== At1g79020 – Enhancer of polycomb-like transcription factor protein, Arabidopsis thaliana [AT1G79020] ==

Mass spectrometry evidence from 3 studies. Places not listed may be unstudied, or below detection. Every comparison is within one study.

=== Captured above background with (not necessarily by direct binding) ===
* histone H2B-TurboID pull-down vs nuclear TurboID-YFP control, in biotin-labelled streptavidin pull-downs from transgenic Arabidopsis thaliana seedlings expressing nuclear TurboID-YFP: 3.2x (n=3)
* CHR4 pull-down vs YFP alone, in GFP-trap pull-downs from nuclei of Arabidopsis thaliana shoot tissue: quantified only in CHR4 bait (n=3)
* AP1 pull-down vs YFP alone, in GFP-trap pull-downs from nuclei of Arabidopsis thaliana shoot tissue: quantified only in AP1 bait (n=3)

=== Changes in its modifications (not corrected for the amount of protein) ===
* S316 phosphorylation (AT1G79020): phosphite vs phosphate-starved, in Arabidopsis thaliana suspension cell cultures: 4.5x lower (n=3)